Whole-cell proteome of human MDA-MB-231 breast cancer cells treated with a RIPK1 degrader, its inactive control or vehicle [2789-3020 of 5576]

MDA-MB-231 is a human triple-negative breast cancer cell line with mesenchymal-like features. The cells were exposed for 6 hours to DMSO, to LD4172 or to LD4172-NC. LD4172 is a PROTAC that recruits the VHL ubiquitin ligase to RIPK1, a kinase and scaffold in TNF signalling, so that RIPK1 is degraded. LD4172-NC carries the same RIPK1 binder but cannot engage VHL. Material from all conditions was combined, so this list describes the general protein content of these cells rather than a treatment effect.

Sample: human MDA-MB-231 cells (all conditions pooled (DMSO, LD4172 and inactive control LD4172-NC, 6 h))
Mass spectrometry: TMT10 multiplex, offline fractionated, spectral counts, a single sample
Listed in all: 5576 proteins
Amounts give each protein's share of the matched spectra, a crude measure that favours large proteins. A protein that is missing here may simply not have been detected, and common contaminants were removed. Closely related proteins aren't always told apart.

| Gene name | Description | Abundance (%) |
| --- | --- | --- |
| SLFN5 | Schlafen family member 5 | 0.01 |
| GTF3C1 | General transcription factor 3C polypeptide 1 | 0.01 |
| SMAD4 | Mothers against decapentaplegic homolog 4 | 0.01 |
| SUZ12 | Polycomb protein SUZ12 | 0.01 |
| LAMA3 | Laminin subunit alpha-3 | 0.01 |
| PARP14 | Protein mono-ADP-ribosyltransferase PARP14 | 0.01 |
| FILIP1L | Filamin A-interacting protein 1-like | 0.01 |
| NCBP3 | Nuclear cap-binding protein subunit 3 | 0.01 |
| EIPR1 | EARP and GARP complex-interacting protein 1 | 0.01 |
| SH3D19 | SH3 domain-containing protein 19 | 0.01 |
| SPOUT1 | 28S rRNA (uridine-N(3))-methyltransferase | 0.01 |
| AHDC1 | Transcription factor Gibbin | 0.01 |
| RSBN1 | Lysine-specific demethylase 9 | 0.01 |
| INTS3 | Integrator complex subunit 3 | 0.01 |
| SCYL2 | SCY1-like protein 2 | 0.01 |
| SASS6 | Spindle assembly abnormal protein 6 homolog | 0.01 |
| FAT4 | Protocadherin Fat 4 | 0.01 |
| GALNT5 | Polypeptide N-acetylgalactosaminyltransferase 5 | 0.01 |
| HEATR5A | HEAT repeat-containing protein 5A | 0.01 |
| UBR1 | E3 ubiquitin-protein ligase UBR1 | 0.01 |
| SUGP1 | SURP and G-patch domain-containing protein 1 | 0.01 |
| MICALL2 | MICAL-like protein 2 | 0.01 |
| DOCK4 | Dedicator of cytokinesis protein 4 | 0.01 |
| PTEN | Phosphatidylinositol 3,4,5-trisphosphate 3-phosphatase and dual-specificity protein phosphatase PTEN | 0.01 |
| PPOX | Protoporphyrinogen oxidase | 0.01 |
| PARN | Poly(A)-specific ribonuclease PARN | 0.01 |
| CASP4 | Caspase-4 | 0.01 |
| NDUFA10 | NADH dehydrogenase [ubiquinone] 1 alpha subcomplex subunit 10, mitochondrial | 0.01 |
| WDR47 | WD repeat-containing protein 47 | 0.01 |
| NEU1 | Sialidase-1 | 0.01 |
| PPP1R37 | Protein phosphatase 1 regulatory subunit 37 | 0.01 |
| KHDRBS3 | KH domain-containing, RNA-binding, signal transduction-associated protein 3 | 0.01 |
| TSC22D2 | TSC22 domain family protein 2 | 0.01 |
| RAD1 | Cell cycle checkpoint protein RAD1 | 0.01 |
| IDH3B | Isocitrate dehydrogenase [NAD] subunit beta, mitochondrial | 0.01 |
| PPIH | Peptidyl-prolyl cis-trans isomerase H | 0.01 |
| TTI1 | TELO2-interacting protein 1 homolog | 0.01 |
| CASC3 | Protein CASC3 | 0.01 |
| ARHGEF10 | Rho guanine nucleotide exchange factor 10 | 0.01 |
| CCS | Copper chaperone for superoxide dismutase | 0.01 |
| PSMD14 | 26S proteasome non-ATPase regulatory subunit 14 | 0.01 |
| PYCR2 | Pyrroline-5-carboxylate reductase 2 | 0.01 |
| GNA12 | Guanine nucleotide-binding protein subunit alpha-12 | 0.01 |
| GNAO1 | Guanine nucleotide-binding protein G(o) subunit alpha | 0.01 |
| KLC3 | Kinesin light chain 3 | 0.01 |
| TWF1 | Twinfilin-1 | 0.01 |
| IMPDH1 | Inosine-5'-monophosphate dehydrogenase 1 | 0.01 |
| EIF4A2 | Eukaryotic initiation factor 4A-II | 0.01 |
| GGT1 | Glutathione hydrolase 1 proenzyme | 0.01 |
| SP100 | Nuclear autoantigen Sp-100 | 0.01 |
| INPP5B | Type II inositol 1,4,5-trisphosphate 5-phosphatase | 0.01 |
| KDM5C | Lysine-specific demethylase 5C | 0.01 |
| CCDC43 | Coiled-coil domain-containing protein 43 | 0.01 |
| OSBPL6 | Oxysterol-binding protein-related protein 6 | 0.01 |
| DPH2 | 2-(3-amino-3-carboxypropyl)histidine synthase subunit 2 | 0.01 |
| CTIF | CBP80/20-dependent translation initiation factor | 0.01 |
| CREBBP | CREB-binding protein | 0.01 |
| DOCK2 | Dedicator of cytokinesis protein 2 | 0.01 |
| IGF1R | Insulin-like growth factor 1 receptor | 0.01 |
| ABR | Active breakpoint cluster region-related protein | 0.01 |
| FMNL3 | Formin-like protein 3 | 0.01 |
| HNRNPLL | Heterogeneous nuclear ribonucleoprotein L-like | 0.01 |
| SNX5 | Sorting nexin-5 | 0.01 |
| SNAP23 | Synaptosomal-associated protein 23 | 0.01 |
| MATN2 | Matrilin-2 | 0.01 |
| TRIM24 | Transcription intermediary factor 1-alpha | 0.01 |
| RRP8 | Ribosomal RNA-processing protein 8 | 0.01 |
| HSPA12A | Heat shock 70 kDa protein 12A | 0.01 |
| PTCD1 | Pentatricopeptide repeat-containing protein 1, mitochondrial | 0.01 |
| DNPH1 | 5-hydroxymethyl-dUMP N-hydrolase | 0.01 |
| PALM | Paralemmin-1 | 0.01 |
| ATRN | Attractin | 0.01 |
| RSL1D1 | Ribosomal L1 domain-containing protein 1 | 0.01 |
| URI1 | Unconventional prefoldin RPB5 interactor 1 | 0.01 |
| ZBTB11 | Zinc finger and BTB domain-containing protein 11 | 0.01 |
| GSR | Glutathione reductase, mitochondrial | 0.01 |
| PLAT | Tissue-type plasminogen activator | 0.01 |
| ITGA5 | Integrin alpha-5 | 0.01 |
| BCKDHA | 2-oxoisovalerate dehydrogenase subunit alpha, mitochondrial | 0.01 |
| SLC25A12 | Electrogenic aspartate/glutamate antiporter SLC25A12, mitochondrial | 0.01 |
| IDH2 | Isocitrate dehydrogenase [NADP], mitochondrial | 0.01 |
| STK39 | STE20/SPS1-related proline-alanine-rich protein kinase | 0.01 |
| CSK | Tyrosine-protein kinase CSK | 0.01 |
| ABCD1 | ATP-binding cassette sub-family D member 1 | 0.01 |
| RRM2 | Ribonucleoside-diphosphate reductase subunit M2 | 0.01 |
| NKTR | NK-tumor recognition protein | 0.01 |
| ARHGAP42 | Rho GTPase-activating protein 42 | 0.01 |
| CDK9 | Cyclin-dependent kinase 9 | 0.01 |
| CPNE8 | Copine-8 | 0.01 |
| PODXL | Podocalyxin | 0.01 |
| CHEK1 | Serine/threonine-protein kinase Chk1 | 0.01 |
| TECPR2 | Tectonin beta-propeller repeat-containing protein 2 | 0.01 |
| PDPK1 | 3-phosphoinositide-dependent protein kinase 1 | 0.01 |
| SPINT1 | Kunitz-type protease inhibitor 1 | 0.01 |
| GPAA1 | GPI-anchor transamidase component GPAA1 | 0.01 |
| PLRG1 | Pleiotropic regulator 1 | 0.01 |
| OPHN1 | Oligophrenin-1 | 0.01 |
| RNGTT | mRNA-capping enzyme | 0.01 |
| XYLB | Xylulose kinase | 0.01 |
| SPAG7 | Sperm-associated antigen 7 | 0.01 |
| SRSF10 | Serine/arginine-rich splicing factor 10 | 0.01 |
| TIPRL | TIP41-like protein | 0.01 |
| DCTN3 | Dynactin subunit 3 | 0.01 |
| ETHE1 | Persulfide dioxygenase ETHE1, mitochondrial | 0.01 |
| ISG15 | Ubiquitin-like protein ISG15 | 0.01 |
| HEXA | Beta-hexosaminidase subunit alpha | 0.01 |
| GUSB | Beta-glucuronidase | 0.01 |
| GTF2F2 | General transcription factor IIF subunit 2 | 0.01 |
| GLB1 | Beta-galactosidase | 0.01 |
| TYMP | Thymidine phosphorylase | 0.01 |
| DNAJB2 | DnaJ homolog subfamily B member 2 | 0.01 |
| ARF4 | ADP-ribosylation factor 4 | 0.01 |
| MTX2 | Metaxin-2 | 0.01 |
| ACBD6 | Acyl-CoA-binding domain-containing protein 6 | 0.01 |
| VTI1B | Vesicle transport through interaction with t-SNAREs homolog 1B | 0.01 |
| LSM2 | U6 snRNA-associated Sm-like protein LSm2 | 0.01 |
| MOB4 | MOB-like protein phocein | 0.01 |
| TRAF6 | TNF receptor-associated factor 6 | 0.01 |
| GMPPB | Mannose-1-phosphate guanylyltransferase catalytic subunit beta | 0.01 |
| ALG5 | Dolichyl-phosphate beta-glucosyltransferase | 0.01 |
| RNF114 | E3 ubiquitin-protein ligase RNF114 | 0.01 |
| RAP2C | Ras-related protein Rap-2c | 0.01 |
| POLDIP2 | Polymerase delta-interacting protein 2 | 0.01 |
| ZNF148 | Zinc finger protein 148 | 0.01 |
| G3BP2 | Ras GTPase-activating protein-binding protein 2 | 0.01 |
| ZBTB21 | Zinc finger and BTB domain-containing protein 21 | 0.01 |
| ARMCX3 | Armadillo repeat-containing X-linked protein 3 | 0.01 |
| MTRR | Methionine synthase reductase | 0.01 |
| LSM8 | U6 snRNA-associated Sm-like protein LSm8 | 0.01 |
| STX18 | Syntaxin-18 | 0.01 |
| P4HTM | Transmembrane prolyl 4-hydroxylase | 0.01 |
| BABAM1 | BRISC and BRCA1-A complex member 1 | 0.01 |
| TBC1D23 | TBC1 domain family member 23 | 0.01 |
| LANCL2 | LanC-like protein 2 | 0.01 |
| STARD7 | StAR-related lipid transfer protein 7, mitochondrial | 0.01 |
| PAIP1 | Polyadenylate-binding protein-interacting protein 1 | 0.01 |
| UBA5 | Ubiquitin-like modifier-activating enzyme 5 | 0.01 |
| MTMR12 | Myotubularin-related protein 12 | 0.01 |
| DDX51 | ATP-dependent RNA helicase DDX51 | 0.01 |
| RTF2 | Replication termination factor 2 | 0.01 |
| OSBPL1A | Oxysterol-binding protein-related protein 1 | 0.01 |
| DUSP12 | Dual specificity protein phosphatase 12 | 0.01 |
| COPS7A | COP9 signalosome complex subunit 7a | 0.01 |
| PSMC3IP | Homologous-pairing protein 2 homolog | 0.01 |
| NCKIPSD | NCK-interacting protein with SH3 domain | 0.01 |
| HMGN1 | Non-histone chromosomal protein HMG-14 | 0.01 |
| GPX1 | Glutathione peroxidase 1 | 0.01 |
| DUT | Deoxyuridine 5'-triphosphate nucleotidohydrolase, mitochondrial | 0.01 |
| MAP2K3 | Dual specificity mitogen-activated protein kinase kinase 3 | 0.01 |
| EIF1AX | Eukaryotic translation initiation factor 1A, X-chromosomal | 0.01 |
| EIF2B2 | Translation initiation factor eIF2B subunit beta | 0.01 |
| POLR2H | DNA-directed RNA polymerases I, II, and III subunit RPABC3 | 0.01 |
| RRAD | GTP-binding protein RAD | 0.01 |
| BRPF1 | Peregrin | 0.01 |
| RPL32 | Large ribosomal subunit protein eL32 | 0.01 |
| RPL11 | Large ribosomal subunit protein uL5 | 0.01 |
| GRB2 | Growth factor receptor-bound protein 2 | 0.01 |
| MTM1 | Myotubularin | 0.01 |
| PCLAF | PCNA-associated factor | 0.01 |
| PTPA | Serine/threonine-protein phosphatase 2A activator | 0.01 |
| CLPP | ATP-dependent Clp protease proteolytic subunit, mitochondrial | 0.01 |
| DENND10P1/DENND10 | Putative DENN domain-containing protein 10 B | 0.01 |
| HEATR3 | HEAT repeat-containing protein 3 | 0.01 |
| ELMOD2 | ELMO domain-containing protein 2 | 0.01 |
| SUMF2 | Inactive C-alpha-formylglycine-generating enzyme 2 | 0.01 |
| DNAJB14 | DnaJ homolog subfamily B member 14 | 0.01 |
| UBTD2 | Ubiquitin domain-containing protein 2 | 0.01 |
| WDR77 | Methylosome protein WDR77 | 0.01 |
| PAXX | Protein PAXX | 0.01 |
| NMRAL1 | NmrA-like family domain-containing protein 1 | 0.01 |
| FNBP4 | Formin-binding protein 4 | 0.01 |
| DAP3 | Small ribosomal subunit protein mS29 | 0.01 |
| DAGLB | Diacylglycerol lipase-beta | 0.01 |
| PIGS | GPI-anchor transamidase component PIGS | 0.01 |
| OTULIN | Ubiquitin thioesterase otulin | 0.01 |
| TOE1 | Target of EGR1 protein 1 | 0.01 |
| APIP | Methylthioribulose-1-phosphate dehydratase | 0.01 |
| INTS4 | Integrator complex subunit 4 | 0.01 |
| NGLY1 | Peptide-N(4)-(N-acetyl-beta-glucosaminyl)asparagine amidase | 0.01 |
| QKI | KH domain-containing RNA-binding protein QKI | 0.01 |
| PPP1R10 | Serine/threonine-protein phosphatase 1 regulatory subunit 10 | 0.01 |
| OSBPL9 | Oxysterol-binding protein-related protein 9 | 0.01 |
| SH3RF1 | E3 ubiquitin-protein ligase SH3RF1 | 0.01 |
| ADO | 2-aminoethanethiol dioxygenase | 0.01 |
| YME1L1 | ATP-dependent zinc metalloprotease YME1L1 | 0.01 |
| TM9SF2 | Transmembrane 9 superfamily member 2 | 0.01 |
| SEMA3C | Semaphorin-3C | 0.01 |
| BUD13 | BUD13 homolog | 0.01 |
| CPPED1 | Serine/threonine-protein phosphatase CPPED1 | 0.01 |
| RIOK1 | Serine/threonine-protein kinase RIO1 | 0.01 |
| CAVIN3 | Caveolae-associated protein 3 | 0.01 |
| SMARCD2 | SWI/SNF-related matrix-associated actin-dependent regulator of chromatin subfamily D member 2 | 0.01 |
| BCL2L2 | Bcl-2-like protein 2 | 0.01 |
| NELFB | Negative elongation factor B | 0.01 |
| MON1A | Vacuolar fusion protein MON1 homolog A | 0.01 |
| PARG | Poly(ADP-ribose) glycohydrolase | 0.01 |
| GPSM1 | G-protein-signaling modulator 1 | 0.01 |
| IRF2BP1 | Interferon regulatory factor 2-binding protein 1 | 0.01 |
| MGA | MAX gene-associated protein | 0.01 |
| CKAP2L | Cytoskeleton-associated protein 2-like | 0.01 |
| SUPV3L1 | ATP-dependent RNA helicase SUPV3L1, mitochondrial | 0.01 |
| ANKRD13A | Ankyrin repeat domain-containing protein 13A | 0.01 |
| CNTROB | Centrobin | 0.01 |
| GPD1L | Glycerol-3-phosphate dehydrogenase 1-like protein | 0.01 |
| CISD2 | CDGSH iron-sulfur domain-containing protein 2 | 0.01 |
| MCU | Calcium uniporter protein, mitochondrial | 0.01 |
| SMCR8 | Guanine nucleotide exchange protein SMCR8 | 0.01 |
| RAB2B | Ras-related protein Rab-2B | 0.01 |
| TGFBRAP1 | Transforming growth factor-beta receptor-associated protein 1 | 0.01 |
| RTKN | Rhotekin | 0.01 |
| ARPP19 | cAMP-regulated phosphoprotein 19 | 0.01 |
| ADH5 | Alcohol dehydrogenase class-3 | 0.01 |
| THYN1 | Thymocyte nuclear protein 1 | 0.01 |
| TERF2IP | Telomeric repeat-binding factor 2-interacting protein 1 | 0.01 |
| DDX56 | Probable ATP-dependent RNA helicase DDX56 | 0.01 |
| WDR70 | WD repeat-containing protein 70 | 0.01 |
| INTS7 | Integrator complex subunit 7 | 0.01 |
| USP40 | Ubiquitin carboxyl-terminal hydrolase 40 | 0.01 |
| FN3KRP | Ketosamine-3-kinase | 0.01 |
| MARCHF7 | E3 ubiquitin-protein ligase MARCHF7 | 0.01 |
| ZDHHC6 | Palmitoyltransferase ZDHHC6 | 0.01 |
| CDC42EP4 | Cdc42 effector protein 4 | 0.01 |
| KLHL4 | Kelch-like protein 4 | 0.01 |
| TANGO6 | Transport and Golgi organization protein 6 homolog | 0.01 |
| ASPSCR1 | Tether containing UBX domain for GLUT4 | 0.01 |
| PANK2 | Pantothenate kinase 2, mitochondrial | 0.01 |
| RIOK2 | Serine/threonine-protein kinase RIO2 | 0.01 |
| MRI1 | Methylthioribose-1-phosphate isomerase | 0.01 |
| LMCD1 | LIM and cysteine-rich domains protein 1 | 0.01 |
| GMIP | GEM-interacting protein | 0.01 |
| HMGA1 | High mobility group protein HMG-I/HMG-Y | 0.01 |
| BCCIP | BRCA2 and CDKN1A-interacting protein | 0.01 |